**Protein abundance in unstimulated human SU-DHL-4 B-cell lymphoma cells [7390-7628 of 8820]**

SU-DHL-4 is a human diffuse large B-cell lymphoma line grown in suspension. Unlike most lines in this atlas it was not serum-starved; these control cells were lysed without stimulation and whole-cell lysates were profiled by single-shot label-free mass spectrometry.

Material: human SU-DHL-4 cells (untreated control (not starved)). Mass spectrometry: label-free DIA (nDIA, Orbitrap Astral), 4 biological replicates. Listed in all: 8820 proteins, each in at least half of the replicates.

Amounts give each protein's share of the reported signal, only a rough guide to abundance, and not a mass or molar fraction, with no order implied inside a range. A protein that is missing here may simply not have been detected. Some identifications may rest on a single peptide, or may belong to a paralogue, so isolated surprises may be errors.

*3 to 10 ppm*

| gene name | description |
| --- | --- |
| AASDH | Beta-alanine-activating enzyme |
| ABCD1 | ATP-binding cassette sub-family D member 1 |
| ACAP3 | Arf-GAP with coiled-coil, ANK repeat and PH domain-containing protein 3 |
| ACP5 | Tartrate-resistant acid phosphatase type 5 |
| ACVR1B | Activin receptor type-1B |
| ADAT2 | tRNA-specific adenosine deaminase 2 |
| AFMID | Kynurenine formamidase |
| AGAP3 | Arf-GAP with GTPase, ANK repeat and PH domain-containing protein 3 |
| ALDH1L1 | Cytosolic 10-formyltetrahydrofolate dehydrogenase |
| ANAPC13 | Anaphase-promoting complex subunit 13 |
| ANKRD16 | Ankyrin repeat domain-containing protein 16 |
| ANKRD49 | Ankyrin repeat domain-containing protein 49 |
| APEX2 | DNA-(apurinic or apyrimidinic site) endonuclease 2 |
| ARHGEF19 | Rho guanine nucleotide exchange factor 19 |
| B3GNT2 | N-acetyllactosaminide beta-1,3-N-acetylglucosaminyltransferase 2 |
| B4GALT3 | Beta-1,4-galactosyltransferase 3 |
| BBS2 | BBSome complex member BBS2 |
| BDP1 | Transcription factor TFIIIB component B'' homolog |
| BLTP1 | Bridge-like lipid transfer protein family member 1 |
| BOLA1 | BolA-like protein 1 |
| C19orf12 | Protein C19orf12 |
| C1orf210 | Type III endosome membrane protein TEMP |
| CA8 | Carbonic anhydrase-related protein |
| CABLES2 | CDK5 and ABL1 enzyme substrate 2 |
| CAMKMT | Calmodulin-lysine N-methyltransferase |
| CASP8AP2 | CASP8-associated protein 2 |
| CASTOR2 | Cytosolic arginine sensor for mTORC1 subunit 2 |
| CCDC77 | Coiled-coil domain-containing protein 77 |
| CDC25B | M-phase inducer phosphatase 2 |
| CDC42EP3 | Cdc42 effector protein 3 |
| CEP63 | Centrosomal protein of 63 kDa |
| CHODL | Chondrolectin |
| CLN3 | Battenin |
| CLYBL | Citramalyl-CoA lyase, mitochondrial |
| CMBL | Carboxymethylenebutenolidase homolog |
| CNR2 | Cannabinoid receptor 2 |
| CPNE2 | Copine-2 |
| CRCP | DNA-directed RNA polymerase III subunit RPC9 |
| CRLS1 | Cardiolipin synthase (CMP-forming) |
| CTNNBIP1 | Beta-catenin-interacting protein 1 |
| CXCR2 | C-X-C chemokine receptor type 2 |
| DALRD3 | DALR anticodon-binding domain-containing protein 3 |
| DCAF12 | DDB1- and CUL4-associated factor 12 |
| DENND5A | DENN domain-containing protein 5A |
| DNAJC25 | DnaJ homolog subfamily C member 25 |
| DNAL1 | Dynein axonemal light chain 1 |
| DNMT3B | DNA (cytosine-5)-methyltransferase 3B |
| DPH3 | Diphthamide biosynthesis protein 3 |
| DUSP14 | Dual specificity protein phosphatase 14 |
| DUSP28 | Dual specificity phosphatase 28 |
| EEF1AKMT1 | EEF1A lysine methyltransferase 1 |
| ELAPOR2 | Endosome/lysosome-associated apoptosis and autophagy regulator family member 2 |
| ENKD1 | Enkurin domain-containing protein 1 |
| EPHX2 | Bifunctional epoxide hydrolase 2 |
| EVI5L | EVI5-like protein |
| EXO1 | Exonuclease 1 |
| EXT1 | Exostosin-1 |
| FAM117A | Protein FAM117A |
| FAM204A | Protein FAM204A |
| FANCA | Fanconi anemia group A protein |
| FBXL4 | F-box/LRR-repeat protein 4 |
| FBXO46 | F-box only protein 46 |
| FBXW2 | F-box/WD repeat-containing protein 2 |
| FCHO2 | F-BAR domain only protein 2 |
| FNIP1 | Folliculin-interacting protein 1 |
| GATAD1 | GATA zinc finger domain-containing protein 1 |
| GGT7 | Glutathione hydrolase 7 |
| GNB3 | Guanine nucleotide-binding protein G(I)/G(S)/G(T) subunit beta-3 |
| GNB5 | Guanine nucleotide-binding protein subunit beta-5 |
| GNPTAB | N-acetylglucosamine-1-phosphotransferase subunits alpha/beta |
| GOLGA1 | Golgin subfamily A member 1 |
| GTF2IRD1 | General transcription factor II-I repeat domain-containing protein 1 |
| H2BK1 | Histone H2B type 2-K1 |
| HAGHL | Hydroxyacylglutathione hydrolase-like protein |
| HCK | Tyrosine-protein kinase HCK |
| HEATR5A | HEAT repeat-containing protein 5A |
| HEATR6 | HEAT repeat-containing protein 6 |
| HERPUD2 | Homocysteine-responsive endoplasmic reticulum-resident ubiquitin-like domain member 2 protein |
| HHEX | Hematopoietically-expressed homeobox protein HHEX |
| HOXC8 | Homeobox protein Hox-C8 |
| HPS1 | BLOC-3 complex member HPS1 |
| HPS4 | BLOC-3 complex member HPS4 |
| HTRA3 | Serine protease HTRA3 |
| ICE1 | Little elongation complex subunit 1 |
| IFNAR2 | Interferon alpha/beta receptor 2 |
| IFT81 | Intraflagellar transport protein 81 homolog |
| IL17RE | Interleukin-17 receptor E |
| IL21R | Interleukin-21 receptor |
| IMMP2L | Mitochondrial inner membrane protease subunit 2 |
| IRF9 | Interferon regulatory factor 9 |
| JADE3 | Protein Jade-3 |
| JMJD7 | Bifunctional peptidase and (3S)-lysyl hydroxylase JMJD7 |
| JOSD1 | Josephin-1 |
| JRKL | Jerky protein homolog-like |
| KATNIP | Katanin-interacting protein |
| KCNN1 | Small conductance calcium-activated potassium channel protein 1 |
| KDM4C | Lysine-specific demethylase 4C |
| KDM6B | Lysine-specific demethylase 6B |
| KDM8 | Bifunctional peptidase and arginyl-hydroxylase JMJD5 |
| KIF7 | Kinesin-like protein KIF7 |
| KLHDC10 | Kelch domain-containing protein 10 |
| LAMA4 | Laminin subunit alpha-4 |
| LAMA5 | Laminin subunit alpha-5 |
| LEF1 | Lymphoid enhancer-binding factor 1 |
| LEPROTL1 | Leptin receptor overlapping transcript-like 1 |
| LRRC45 | Leucine-rich repeat-containing protein 45 |
| LRRK2 | Leucine-rich repeat serine/threonine-protein kinase 2 |
| LSM11 | U7 snRNA-associated Sm-like protein LSm11 |
| MALSU1 | Mitochondrial assembly of ribosomal large subunit protein 1 |
| MANEAL | Glycoprotein endo-alpha-1,2-mannosidase-like protein |
| MAP1A | Microtubule-associated protein 1A |
| MAP4K3 | Mitogen-activated protein kinase kinase kinase kinase 3 |
| MAP9 | Microtubule-associated protein 9 |
| MCOLN2 | Mucolipin-2 |
| MEA1 | Male-enhanced antigen 1 |
| MELTF | Melanotransferrin |
| METTL8 | tRNA N(3)-cytidine methyltransferase METTL8, mitochondrial |
| MIEF2 | Mitochondrial dynamics protein MID49 |
| MIER2 | Mesoderm induction early response protein 2 |
| MLXIP | MLX-interacting protein |
| NLRP4 | NACHT, LRR and PYD domains-containing protein 4 |
| NOTCH2 | Neurogenic locus notch homolog protein 2 |
| NOVA2 | RNA-binding protein Nova-2 |
| NPC1L1 | NPC1-like intracellular cholesterol transporter 1 |
| NPRL2 | GATOR1 complex protein NPRL2 |
| NRP2 | Neuropilin-2 |
| NUDT6 | Nucleoside diphosphate-linked moiety X motif 6 |
| OGG1 | N-glycosylase/DNA lyase |
| ORMDL2 | ORM1-like protein 2 |
| OSCP1 | Protein OSCP1 |
| PAX9 | Paired box protein Pax-9 |
| PCDH10 | Protocadherin-10 |
| PCDH9 | Protocadherin-9 |
| PCDHGC3 | Protocadherin gamma-C3 |
| PCGF3 | Polycomb group RING finger protein 3 |
| PGAP2 | Acyltransferase PGAP2 |
| PGBD3 | PiggyBac transposable element-derived protein 3 |
| PHF12 | PHD finger protein 12 |
| PICK1 | PRKCA-binding protein |
| PIGP | Phosphatidylinositol N-acetylglucosaminyltransferase subunit P |
| PLEKHA1 | Pleckstrin homology domain-containing family A member 1 |
| PLEKHF1 | Pleckstrin homology domain-containing family F member 1 |
| PLEKHM1 | Pleckstrin homology domain-containing family M member 1 |
| PLK4 | Serine/threonine-protein kinase PLK4 |
| PLXNC1 | Plexin-C1 |
| PMAIP1 | Phorbol-12-myristate-13-acetate-induced protein 1 |
| POC1A | POC1 centriolar protein homolog A |
| POLQ | DNA polymerase theta |
| POSTN | Periostin |
| PPDPF | Pancreatic progenitor cell differentiation and proliferation factor |
| PPM1L | Protein phosphatase 1L |
| PPP1R12B | Protein phosphatase 1 regulatory subunit 12B |
| PPP1R13B | Apoptosis-stimulating of p53 protein 1 |
| PRICKLE1 | Prickle-like protein 1 |
| PRR36 | Proline-rich protein 36 |
| PSEN1 | Presenilin-1 |
| PTS | 6-pyruvoyl tetrahydrobiopterin synthase |
| PUSL1 | tRNA pseudouridine synthase-like 1 |
| RALGAPA2 | Ral GTPase-activating protein subunit alpha-2 |
| RBL1 | Retinoblastoma-like protein 1 |
| RILPL2 | RILP-like protein 2 |
| RNASEL | 2-5A-dependent ribonuclease |
| RNF10 | E3 ubiquitin-protein ligase RNF10 |
| RNF135 | E3 ubiquitin-protein ligase RNF135 |
| RPGR | X-linked retinitis pigmentosa GTPase regulator |
| RPUSD4 | Pseudouridylate synthase RPUSD4, mitochondrial |
| RUNDC1 | RUN domain-containing protein 1 |
| SATB1 | DNA-binding protein SATB1 |
| SDCCAG8 | Serologically defined colon cancer antigen 8 |
| SELENOK | Selenoprotein K |
| SENP6 | Sentrin-specific protease 6 |
| SENP8 | Sentrin-specific protease 8 |
| SFR1 | Swi5-dependent recombination DNA repair protein 1 homolog |
| SGK3 | Serine/threonine-protein kinase Sgk3 |
| SH2B1 | SH2B adapter protein 1 |
| SIK2 | Serine/threonine-protein kinase SIK2 |
| SLC12A5 | Solute carrier family 12 member 5 |
| SLC1A1 | Excitatory amino acid transporter 3 |
| SLC25A37 | Mitoferrin-1 |
| SLC25A38 | Mitochondrial glycine transporter |
| SLC26A2 | Sulfate transporter |
| SLC35A1 | CMP-sialic acid transporter |
| SLC35E2B | Solute carrier family 35 member E2B |
| SLC38A9 | Neutral amino acid transporter 9 |
| SLC39A1 | Zinc transporter ZIP1 |
| SLC4A8 | Electroneutral sodium bicarbonate exchanger 1 |
| SLC9A7 | Sodium/hydrogen exchanger 7 |
| SLCO3A1 | Solute carrier organic anion transporter family member 3A1 |
| SMO | Protein smoothened |
| SNN | Stannin |
| SOS2 | Son of sevenless homolog 2 |
| STK11 | Serine/threonine-protein kinase STK11 |
| SYT11 | Synaptotagmin-11 |
| TAF4B | Transcription initiation factor TFIID subunit 4B |
| TASP1 | Threonine aspartase 1 |
| TBC1D14 | TBC1 domain family member 14 |
| TCF4 | Transcription factor 4 |
| TCP11L2 | T-complex protein 11-like protein 2 |
| TEPSIN | AP-4 complex accessory subunit Tepsin |
| THAP7 | THAP domain-containing protein 7 |
| TICAM1 | TIR domain-containing adapter molecule 1 |
| TMEM120B | Transmembrane protein 120B |
| TMEM147 | BOS complex subunit TMEM147 |
| TMEM161A | Transmembrane protein 161A |
| TMEM50A | Transmembrane protein 50A |
| TMEM62 | Transmembrane protein 62 |
| TNRC6C | Trinucleotide repeat-containing gene 6C protein |
| TRAF4 | TNF receptor-associated factor 4 |
| TRAK1 | Trafficking kinesin-binding protein 1 |
| UBA7 | Ubiquitin-like modifier-activating enzyme 7 |
| UBXN2B | UBX domain-containing protein 2B |
| WASF3 | Actin-binding protein WASF3 |
| WDFY2 | WD repeat and FYVE domain-containing protein 2 |
| WDR25 | WD repeat-containing protein 25 |
| WWC3 | Protein WWC3 |
| YY1AP1 | YY1-associated protein 1 |
| ZBTB21 | Zinc finger and BTB domain-containing protein 21 |
| ZBTB25 | Zinc finger and BTB domain-containing protein 25 |
| ZBTB38 | Zinc finger and BTB domain-containing protein 38 |
| ZBTB39 | Zinc finger and BTB domain-containing protein 39 |
| ZBTB44 | Zinc finger and BTB domain-containing protein 44 |
| ZC3H12A | Endoribonuclease ZC3H12A |
| ZDHHC21 | Palmitoyltransferase ZDHHC21 |
| ZDHHC7 | Palmitoyltransferase ZDHHC7 |
| ZFP36L1 | mRNA decay activator protein ZFP36L1 |
| ZKSCAN1 | Zinc finger protein with KRAB and SCAN domains 1 |
| ZNF101 | Zinc finger protein 101 |
| ZNF131 | Zinc finger protein 131 |
| ZNF264 | Zinc finger protein 264 |
| ZNF277 | Zinc finger protein 277 |
| ZNF3 | Zinc finger protein 3 |
| ZNF331 | Zinc finger protein 331 |
| ZNF362 | Zinc finger protein 362 |
| ZNF414 | Zinc finger protein 414 |
| ZNF444 | Zinc finger protein 444 |
| ZNF677 | Zinc finger protein 677 |
| ZNF747 | Zinc finger protein 747 |
| ZNF865 | Zinc finger protein 865 |
| ZNF90 | Zinc finger protein 90 |